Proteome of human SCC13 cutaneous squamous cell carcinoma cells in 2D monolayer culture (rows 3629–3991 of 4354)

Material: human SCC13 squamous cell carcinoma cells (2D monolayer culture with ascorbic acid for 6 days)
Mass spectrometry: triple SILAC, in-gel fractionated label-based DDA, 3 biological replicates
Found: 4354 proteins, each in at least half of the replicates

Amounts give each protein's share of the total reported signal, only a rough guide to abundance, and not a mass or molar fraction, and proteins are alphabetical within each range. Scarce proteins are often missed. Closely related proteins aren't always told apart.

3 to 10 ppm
symbol	protein_id	protein_name
ABCB7	O75027	Iron-sulfur clusters transporter ABCB7, mitochondrial
ABHD16A	O95870	Phosphatidylserine lipase ABHD16A
ABI2	Q9NYB9	Abl interactor 2
ABL2	P42684	Tyrosine-protein kinase ABL2
ACOT8	O14734	Acyl-coenzyme A thioesterase 8
AFAP1	Q8N556	Actin filament-associated protein 1
AGAP3	Q96P47	Arf-GAP with GTPase, ANK repeat and PH domain-containing protein 3
AKAP9	Q99996	A-kinase anchor protein 9
AKT1S1	Q96B36	Proline-rich AKT1 substrate 1
AKT2	P31751	RAC-beta serine/threonine-protein kinase
ALDH1L1	O75891	Cytosolic 10-formyltetrahydrofolate dehydrogenase
ALG1	Q9BT22	Chitobiosyldiphosphodolichol beta-mannosyltransferase
ALKBH4	Q9NXW9	Alpha-ketoglutarate-dependent dioxygenase alkB homolog 4
ALS2	Q96Q42	Alsin
AMDHD2	Q9Y303	N-acetylglucosamine-6-phosphate deacetylase
ANAPC5	Q9UJX4	Anaphase-promoting complex subunit 5
ANKHD1-EIF4EBP3	H7C0V5	ANKHD1-EIF4EBP3 readthrough
ANKIB1	Q9P2G1	Ankyrin repeat and IBR domain-containing protein 1
ANKZF1	Q9H8Y5	tRNA endonuclease ANKZF1
ARHGAP29	Q52LW3	Rho GTPase-activating protein 29
ARHGEF11	O15085	Rho guanine nucleotide exchange factor 11
ARMT1	Q9H993	Damage-control phosphatase ARMT1
ATG16L1	Q676U5	Autophagy-related protein 16-1
ATP6AP1	Q15904	V-type proton ATPase subunit S1
ATPAF1	Q5TC12	ATP synthase mitochondrial F1 complex assembly factor 1
AXL	P30530	Tyrosine-protein kinase receptor UFO
BCAS2	O75934	Pre-mRNA-splicing factor SPF27
BCKDHA	P12694	2-oxoisovalerate dehydrogenase subunit alpha, mitochondrial
BMP2K	Q9NSY1	BMP-2-inducible protein kinase
BRAP	Q7Z569	BRCA1-associated protein
C1R	P00736	Complement C1r subcomponent
C5orf22	Q49AR2	UPF0489 protein C5orf22
CAMK2G	Q13555	Calcium/calmodulin-dependent protein kinase type II subunit gamma
CAPN7	Q9Y6W3	Calpain-7
CBS	P35520	Cystathionine beta-synthase
CCN2	P29279	CCN family member 2
CDC42BPA	Q5VT25	Serine/threonine-protein kinase MRCK alpha
CDH2	P19022	Cadherin-2
CDYL	Q9Y232	Chromodomain Y-like protein
CEMIP2	Q9UHN6	Cell surface hyaluronidase CEMIP2
CENPC	Q03188	Centromere protein C
CEP162	Q5TB80	Centrosomal protein of 162 kDa
CERCAM	Q5T4B2	Inactive glycosyltransferase 25 family member 3
CHAF1A	Q13111	Chromatin assembly factor 1 subunit A
CHEK2	O96017	Serine/threonine-protein kinase Chk2
CHM	P24386	Rab proteins geranylgeranyltransferase component A 1
CMPK2	Q5EBM0	UMP-CMP kinase 2, mitochondrial
CNOT7	Q9UIV1	CCR4-NOT transcription complex subunit 7
COG7	P83436	Conserved oligomeric Golgi complex subunit 7
COL9A2	Q14055	Collagen alpha-2(IX) chain
COQ5	Q5HYK3	2-methoxy-6-polyprenyl-1,4-benzoquinol methylase, mitochondrial
CPAP	Q9HC77	Centrosomal P4.1-associated protein
CXXC1	Q9P0U4	CXXC-type zinc finger protein 1
CYTH3/CYTH2	O43739	Cytohesin-3
DAB2IP	Q5VWQ8	Disabled homolog 2-interacting protein
DAG1	Q14118	Dystroglycan 1
DAPK3	O43293	Death-associated protein kinase 3
DDIT4	Q9NX09	DNA damage-inducible transcript 4 protein
DECR2	Q9NUI1	Peroxisomal 2,4-dienoyl-CoA reductase [(3E)-enoyl-CoA-producing]
DENND2B	P78524	DENN domain-containing protein 2B
DHODH	Q02127	Dihydroorotate dehydrogenase (quinone), mitochondrial
DNAAF2	Q9NVR5	Protein kintoun
DPCD	Q9BVM2	Protein DPCD
DUT	P33316	Deoxyuridine 5'-triphosphate nucleotidohydrolase, mitochondrial
EED	O75530	Polycomb protein EED
EEF2KMT/FAM86B1/FAM86B2	Q96G04	Protein-lysine N-methyltransferase EEF2KMT
EFEMP2	O95967	EGF-containing fibulin-like extracellular matrix protein 2
EHHADH	Q08426	Peroxisomal bifunctional enzyme
EIF3K	Q9UBQ5	Eukaryotic translation initiation factor 3 subunit K
EMC3	Q9P0I2	ER membrane protein complex subunit 3
EOGT	Q5NDL2	EGF domain-specific O-linked N-acetylglucosamine transferase
ETFDH	Q16134	Electron transfer flavoprotein-ubiquinone oxidoreductase, mitochondrial
FAM110A	Q9BQ89	Protein FAM110A
FAM114A2	Q9NRY5	Protein FAM114A2
FARP1	Q9Y4F1	FERM, ARHGEF and pleckstrin domain-containing protein 1
FARS2	O95363	Phenylalanine--tRNA ligase, mitochondrial
FBXW11/BTRC	Q9UKB1	F-box/WD repeat-containing protein 11
FGD1	P98174	FYVE, RhoGEF and PH domain-containing protein 1
FGD4	Q96M96	FYVE, RhoGEF and PH domain-containing protein 4
FHIP2A	Q5W0V3	FHF complex subunit HOOK interacting protein 2A
FMN2	Q9NZ56	Formin-2
FMNL2	Q96PY5	Formin-like protein 2
FNTA	P49354	Protein farnesyltransferase/geranylgeranyltransferase type-1 subunit alpha
FRMD6	Q96NE9	FERM domain-containing protein 6
FRMD8	Q9BZ67	FERM domain-containing protein 8
FSTL1	Q12841	Follistatin-related protein 1
FTSJ1	Q9UET6	tRNA (cytidine(32)/guanosine(34)-2'-O)-methyltransferase
FZD7	O75084	Frizzled-7
GAS6	Q14393	Growth arrest-specific protein 6
GCDH	Q92947	Glutaryl-CoA dehydrogenase, mitochondrial
GGCX	P38435	Vitamin K-dependent gamma-carboxylase
GIGYF1	O75420	GRB10-interacting GYF protein 1
GJA1	P17302	Gap junction alpha-1 protein
GMNN	O75496	Geminin
GNAQ	P50148	Guanine nucleotide-binding protein G(q) subunit alpha
GNPNAT1	Q96EK6	Glucosamine 6-phosphate N-acetyltransferase
GPD1L	Q8N335	Glycerol-3-phosphate dehydrogenase 1-like protein
GSPT2	Q8IYD1	Eukaryotic peptide chain release factor GTP-binding subunit ERF3B
GTF2H2/GTF2H2C	Q13888	General transcription factor IIH subunit 2
GTF2H3	Q13889	General transcription factor IIH subunit 3
HACL1	Q9UJ83	2-hydroxyacyl-CoA lyase 1
HAUS5	O94927	HAUS augmin-like complex subunit 5
HEATR5A	Q86XA9	HEAT repeat-containing protein 5A
HLA-C	P10321	HLA class I histocompatibility antigen, C alpha chain
HLA-E	P13747	HLA class I histocompatibility antigen, alpha chain E
HMGN3	Q15651	High mobility group nucleosome-binding domain-containing protein 3
HOMER3	Q9NSC5	Homer protein homolog 3
HS2ST1	Q7LGA3	Heparan sulfate 2-O-sulfotransferase 1
HSPE1	P61604	10 kDa heat shock protein, mitochondrial
HTATSF1	O43719	17S U2 SnRNP complex component HTATSF1
IBA57	Q5T440	Iron-sulfur cluster assembly factor IBA57, mitochondrial
IFT74	Q96LB3	Intraflagellar transport protein 74 homolog
INA	Q16352	Alpha-internexin
INTS2	Q9H0H0	Integrator complex subunit 2
ITGA1	P56199	Integrin alpha-1
ITSN1	Q15811	Intersectin-1
JUND	P17535	Transcription factor JunD
KDM4A	O75164	Lysine-specific demethylase 4A
KDM5B	Q9UGL1	Lysine-specific demethylase 5B
KEAP1	Q14145	Kelch-like ECH-associated protein 1
KHDC4	Q7Z7F0	KH homology domain-containing protein 4
KIDINS220	Q9ULH0	Kinase D-interacting substrate of 220 kDa
KMT2B	Q9UMN6	Histone-lysine N-methyltransferase 2B
KNL1	Q8NG31	Outer kinetochore KNL1 complex subunit KNL1
KNOP1	Q1ED39	Lysine-rich nucleolar protein 1
KRT72	Q14CN4	Keratin, type II cytoskeletal 72
L3HYPDH	Q96EM0	Trans-3-hydroxy-L-proline dehydratase
LCMT1	Q9UIC8	Leucine carboxyl methyltransferase 1
LOXL1	Q08397	Lysyl oxidase homolog 1
LPIN3	Q9BQK8	Phosphatidate phosphatase LPIN3
LRR1	Q96L50	Leucine-rich repeat protein 1
LUC7L2	Q9Y383	Putative RNA-binding protein Luc7-like 2
MACO1	Q8N5G2	Macoilin
MAEA	Q7L5Y9	E3 ubiquitin-protein transferase MAEA
MAP3K4	Q9Y6R4	Mitogen-activated protein kinase kinase kinase 4
MBNL2	Q5VZF2	Muscleblind-like protein 2
MCAT	Q8IVS2	Malonyl-CoA-acyl carrier protein transacylase, mitochondrial
MED16	Q9Y2X0	Mediator of RNA polymerase II transcription subunit 16
MFF	Q9GZY8	Mitochondrial fission factor
MFN1	Q8IWA4	Mitofusin-1
MKNK1	Q9BUB5	MAP kinase-interacting serine/threonine-protein kinase 1
MMAB	Q96EY8	Corrinoid adenosyltransferase MMAB
MMADHC	Q9H3L0	Cobalamin trafficking protein CblD
MMP2	P08253	72 kDa type IV collagenase
MRTFA	Q969V6	Myocardin-related transcription factor A
MT-CO2	P00403	Cytochrome c oxidase subunit 2
MTA3	Q9BTC8	Metastasis-associated protein MTA3
MTCL1	Q9Y4B5	Microtubule cross-linking factor 1
MTG1	Q9BT17	Mitochondrial ribosome-associated GTPase 1
MTMR10	Q9NXD2	Myotubularin-related protein 10
MXRA8	Q9BRK3	Matrix remodeling-associated protein 8
MYO10	Q9HD67	Unconventional myosin-X
NDE1	Q9NXR1	Nuclear distribution protein nudE homolog 1
NECAP1	Q8NC96	Adaptin ear-binding coat-associated protein 1
NEDD8	Q15843	Ubiquitin-like protein NEDD8
NFAT5	O94916	Nuclear factor of activated T-cells 5
NFATC4	Q14934	Nuclear factor of activated T-cells, cytoplasmic 4
NFX1	Q12986	Transcriptional repressor NF-X1
NHSL1	Q5SYE7	NHS-like protein 1
NOA1	Q8NC60	Nitric oxide-associated protein 1
NR2F2/NR2F1	P24468	COUP transcription factor 2
NSD3	Q9BZ95	Histone-lysine N-methyltransferase NSD3
NTAN1	Q96AB6	Protein N-terminal asparagine amidohydrolase
OAS1	P00973	2'-5'-oligoadenylate synthase 1
OTUD7B	Q6GQQ9	OTU domain-containing protein 7B
PAXX	Q9BUH6	Protein PAXX
PCCB	P05166	Propionyl-CoA carboxylase beta chain, mitochondrial
PDGFRA	P16234	Platelet-derived growth factor receptor alpha
PEX13	Q92968	Peroxisomal membrane protein PEX13
PHACTR4	Q8IZ21	Phosphatase and actin regulator 4
PI4K2A	Q9BTU6	Phosphatidylinositol 4-kinase type 2-alpha
PIAS1	O75925	E3 SUMO-protein ligase PIAS1
PIP5K1A	Q99755	Phosphatidylinositol 4-phosphate 5-kinase type-1 alpha
PLCD1	P51178	1-phosphatidylinositol 4,5-bisphosphate phosphodiesterase delta-1
PLD2	O14939	Phospholipase D2
PLEKHO2	Q8TD55	Pleckstrin homology domain-containing family O member 2
PLXND1	Q9Y4D7	Plexin-D1
POGLUT1	Q8NBL1	Protein O-glucosyltransferase 1
POGLUT2	Q6UW63	Protein O-glucosyltransferase 2
PON2	Q15165	Serum paraoxonase/arylesterase 2
PRIM1	P49642	DNA primase small subunit
PRIM2	P49643	DNA primase large subunit
PRKAB2	O43741	5'-AMP-activated protein kinase subunit beta-2
PRKAR1B	P31321	cAMP-dependent protein kinase type I-beta regulatory subunit
PRKCA	P17252	Protein kinase C alpha type
PRKCD	Q05655	Protein kinase C delta type
PRKD3	O94806	Serine/threonine-protein kinase D3
PSMD10	O75832	26S proteasome non-ATPase regulatory subunit 10
PTCD1	O75127	Pentatricopeptide repeat-containing protein 1, mitochondrial
PTDSS1	P48651	Phosphatidylserine synthase 1
RAB18	Q9NP72	Ras-related protein Rab-18
RAB1B	Q9H0U4	Ras-related protein Rab-1B
RALGAPA1	Q6GYQ0	Ral GTPase-activating protein subunit alpha-1
RANBP6	O60518	Ran-binding protein 6
RBMXL1	Q96E39	RNA binding motif protein, X-linked-like-1
RETREG3	Q86VR2	Reticulophagy regulator 3
RGPD5/RGPD8	Q99666	RANBP2-like and GRIP domain-containing protein 5/6
RICTOR	Q6R327	Rapamycin-insensitive companion of mTOR
RIPK2	O43353	Receptor-interacting serine/threonine-protein kinase 2
RMC1	Q96DM3	Regulator of MON1-CCZ1 complex
RNF113A	O15541	E3 ubiquitin-protein ligase RNF113A
RNF14	Q9UBS8	E3 ubiquitin-protein ligase RNF14
RPL31	P62899	Large ribosomal subunit protein eL31
RPS4Y1	P22090	Small ribosomal subunit protein eS4, Y isoform 1
RPUSD3	Q6P087	Mitochondrial mRNA pseudouridine synthase RPUSD3
RSBN1L	Q6PCB5	Lysine-specific demethylase RSBN1L
SAAL1	Q96ER3	Protein SAAL1
SARG	Q9BW04	Specifically androgen-regulated gene protein
SCAMP4	Q969E2	Secretory carrier-associated membrane protein 4
SCP2	P22307	Sterol carrier protein 2
SELENOI	Q9C0D9	Ethanolaminephosphotransferase 1
SETD2	Q9BYW2	Histone-lysine N-methyltransferase SETD2
SFXN4	Q6P4A7	Sideroflexin-4
SGTB	Q96EQ0	Small glutamine-rich tetratricopeptide repeat-containing protein beta
SH3D19	Q5HYK7	SH3 domain-containing protein 19
SLC25A4	P12235	ADP/ATP translocase 1
SLC27A4	Q6P1M0	Long-chain fatty acid transport protein 4
SLC44A1	Q8WWI5	Choline transporter-like protein 1
SLC5A6	Q9Y289	Sodium-dependent multivitamin transporter
SLX9	Q9NSI2	Ribosome biogenesis protein SLX9 homolog
SMAD2	Q15796	Mothers against decapentaplegic homolog 2
SMAP2	Q8WU79	Stromal membrane-associated protein 2
SMARCA2	P51531	SWI/SNF-related matrix-associated actin-dependent regulator of chromatin subfamily A member 2
SMC6	Q96SB8	Structural maintenance of chromosomes protein 6
SMG6	Q86US8	Telomerase-binding protein EST1A
SNTB2	Q13425	Beta-2-syntrophin
SNX33	Q8WV41	Sorting nexin-33
SNX4	O95219	Sorting nexin-4
SP3	Q02447	Transcription factor Sp3
SPCS3	P61009	Signal peptidase complex subunit 3
SPECC1	Q5M775	Cytospin-B
SPTY2D1	Q68D10	Protein SPT2 homolog
SRR	Q9GZT4	Serine racemase
STAG1	Q8WVM7	Cohesin subunit SA-1
STAP2	Q9UGK3	Signal-transducing adaptor protein 2
STIM2	Q9P246	Stromal interaction molecule 2
STX10	O60499	Syntaxin-10
STX17	P56962	Syntaxin-17
STX5	Q13190	Syntaxin-5
SULF2	Q8IWU5	Extracellular sulfatase Sulf-2
SYNE3	Q6ZMZ3	Nesprin-3
TAB1	Q15750	TGF-beta-activated kinase 1 and MAP3K7-binding protein 1
TANGO6	Q9C0B7	Transport and Golgi organization protein 6 homolog
TAOK1	Q7L7X3	Serine/threonine-protein kinase TAO1
TARBP2	Q15633	RISC-loading complex subunit TARBP2
TBC1D4	O60343	TBC1 domain family member 4
TCIRG1	Q13488	V-type proton ATPase 116 kDa subunit a 3
TFDP1	Q14186	Transcription factor Dp-1
TGS1	Q96RS0	Trimethylguanosine synthase
THOC7	Q6I9Y2	THO complex subunit 7
TKFC	Q3LXA3	Triokinase/FMN cyclase
TMED1	Q13445	Transmembrane emp24 domain-containing protein 1
TMED10	P49755	Transmembrane emp24 domain-containing protein 10
TMED4	Q7Z7H5	Transmembrane emp24 domain-containing protein 4
TMEM131	Q92545	Transmembrane protein 131
TMEM192	Q8IY95	Transmembrane protein 192
TMEM209	Q96SK2	Transmembrane protein 209
TMEM245	Q9H330	Transmembrane protein 245
TNFAIP2	Q03169	Tumor necrosis factor alpha-induced protein 2
TOM1	O60784	Target of Myb1 membrane trafficking protein
TOM1L2	Q6ZVM7	TOM1-like protein 2
TOP3A	Q13472	DNA topoisomerase 3-alpha
TOR1A	O14656	Torsin-1A
TPMT	P51580	Thiopurine S-methyltransferase
TPRG1L	Q5T0D9	Tumor protein p63-regulated gene 1-like protein
TRADD	Q15628	Tumor necrosis factor receptor type 1-associated DEATH domain protein
TRIM38	O00635	E3 ubiquitin-protein ligase TRIM38
TRNT1	Q96Q11	CCA tRNA nucleotidyltransferase 1, mitochondrial
TRUB2	O95900	Pseudouridylate synthase TRUB2, mitochondrial
TSC22D4	Q9Y3Q8	TSC22 domain family protein 4
TSEN34	Q9BSV6	tRNA-splicing endonuclease subunit Sen34
TSR3	Q9UJK0	18S rRNA aminocarboxypropyltransferase
TTI2	Q6NXR4	TELO2-interacting protein 2
TTYH3	Q9C0H2	Protein tweety homolog 3
TUBGCP4	Q9UGJ1	Gamma-tubulin complex component 4
TUBGCP6	Q96RT7	Gamma-tubulin complex component 6
TUSC3	Q13454	Dolichyl-diphosphooligosaccharide--protein glycosyltransferase subunit TUSC3
UNC119B	A6NIH7	Protein unc-119 homolog B
UPF2	Q9HAU5	Regulator of nonsense transcripts 2
URB2	Q14146	Unhealthy ribosome biogenesis protein 2 homolog
USP11	P51784	Ubiquitin carboxyl-terminal hydrolase 11
USP32	Q8NFA0	Ubiquitin carboxyl-terminal hydrolase 32
USP36	Q9P275	Ubiquitin carboxyl-terminal hydrolase 36
UTP25	Q68CQ4	U3 small nucleolar RNA-associated protein 25 homolog
VGLL1	Q99990	Transcription cofactor vestigial-like protein 1
VPS33B	Q9H267	Vacuolar protein sorting-associated protein 33B
VPS8	Q8N3P4	Vacuolar protein sorting-associated protein 8 homolog
VRK2	Q86Y07	Serine/threonine-protein kinase VRK2
WBP2	Q969T9	WW domain-binding protein 2
WBP4	O75554	WW domain-binding protein 4
WDR13	Q9H1Z4	WD repeat-containing protein 13
WDR59	Q6PJI9	GATOR2 complex protein WDR59
WDR83	Q9BRX9	WD repeat domain-containing protein 83
WRN	Q14191	Bifunctional 3'-5' exonuclease/ATP-dependent helicase WRN
YIPF5	Q969M3	Protein YIPF5
YTHDF1	Q9BYJ9	YTH domain-containing family protein 1
ZCCHC3	Q9NUD5	Zinc finger CCHC domain-containing protein 3
ZDHHC20	Q5W0Z9	Palmitoyltransferase ZDHHC20
ZHX2	Q9Y6X8	Zinc fingers and homeoboxes protein 2
ZMAT2	Q96NC0	Zinc finger matrin-type protein 2
ZNF330	Q9Y3S2	Zinc finger protein 330
ZNF516	Q92618	Zinc finger protein 516
ZNF609	O15014	Zinc finger protein 609
ZNF629	Q9UEG4	Zinc finger protein 629
ZNF804B	A4D1E1	Zinc finger protein 804B
ZNF830	Q96NB3	Zinc finger protein 830
ZNG1A/ZNG1B/ZNG1E/…	Q9BRT8	Zinc-regulated GTPase metalloprotein activator 1A
ZNRD2	O60232	Protein ZNRD2
ZNRF2	Q8NHG8	E3 ubiquitin-protein ligase ZNRF2

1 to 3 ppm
symbol	accession	name
ARHGAP12	Q8IWW6	Rho GTPase-activating protein 12
ARMCX3	Q9UH62	Armadillo repeat-containing X-linked protein 3
ATG5	Q9H1Y0	Autophagy protein 5
BAG2	O95816	BAG family molecular chaperone regulator 2
BCL10	O95999	B-cell lymphoma/leukemia 10
BICC1	Q9H694	Protein bicaudal C homolog 1
C17orf75	Q9HAS0	Protein Njmu-R1
CASP7	P55210	Caspase-7
CDC40	O60508	Pre-mRNA-processing factor 17
CLTCL1	P53675	Clathrin heavy chain 2
COA7	Q96BR5	Cytochrome c oxidase assembly factor 7
CRYM	Q14894	Ketimine reductase mu-crystallin
DDX3Y	O15523	ATP-dependent RNA helicase DDX3Y
DDX55	Q8NHQ9	ATP-dependent RNA helicase DDX55
DOCK9	Q9BZ29	Dedicator of cytokinesis protein 9
EBP	Q15125	3-beta-hydroxysteroid-Delta(8),Delta(7)-isomerase
ENDOD1	O94919	Endonuclease domain-containing 1 protein
EPHA4	P54764	Ephrin type-A receptor 4
ERGIC3	Q9Y282	Endoplasmic reticulum-Golgi intermediate compartment protein 3
FAM168A	Q92567	Protein FAM168A
GMPR	P36959	GMP reductase 1
GTF2E2	P29084	Transcription initiation factor IIE subunit beta
GTF2H4	Q92759	General transcription factor IIH subunit 4
HIRA	P54198	Protein HIRA
HMGA2	P52926	High mobility group protein HMGI-C
KATNA1	O75449	Katanin p60 ATPase-containing subunit A1
LRRC42	Q9Y546	Leucine-rich repeat-containing protein 42
MAP4K4	O95819	Mitogen-activated protein kinase kinase kinase kinase 4
MEF2D/MEF2C/MEF2A	Q14814	Myocyte-specific enhancer factor 2D
MPI	P34949	Mannose-6-phosphate isomerase
MST1R	Q04912	Macrophage-stimulating protein receptor
PANK2	Q9BZ23	Pantothenate kinase 2, mitochondrial
PCSK9	Q8NBP7	Proprotein convertase subtilisin/kexin type 9
POLR3D	P05423	DNA-directed RNA polymerase III subunit RPC4
PSEN1	P49768	Presenilin-1
RAB8A	P61006	Ras-related protein Rab-8A
RAB9A	P51151	Ras-related protein Rab-9A
RC3H1	Q5TC82	Roquin-1
RSF1	Q96T23	Remodeling and spacing factor 1
SDR39U1	Q9NRG7	Epimerase family protein SDR39U1
SDSL	Q96GA7	Serine dehydratase-like
SELENBP1	Q13228	Methanethiol oxidase
SYNPO	Q8N3V7	Synaptopodin
THY1	P04216	Thy-1 membrane glycoprotein
TTC19	Q6DKK2	Tetratricopeptide repeat protein 19, mitochondrial
TUT1	Q9H6E5	Speckle targeted PIP5K1A-regulated poly(A) polymerase
UBE2Q1/UBE2Q2	Q7Z7E8	Ubiquitin-conjugating enzyme E2 Q1
VPS45	Q9NRW7	Vacuolar protein sorting-associated protein 45
XRCC4	Q13426	DNA repair protein XRCC4
YIPF3	Q9GZM5	Protein YIPF3
ZC3HC1	Q86WB0	Zinc finger C3HC-type protein 1
ZHX1	Q9UKY1	Zinc fingers and homeoboxes protein 1
ZNF768	Q9H5H4	Zinc finger protein 768
ZWINT	O95229	Outer kinetochore KNL1 complex subunit ZWINT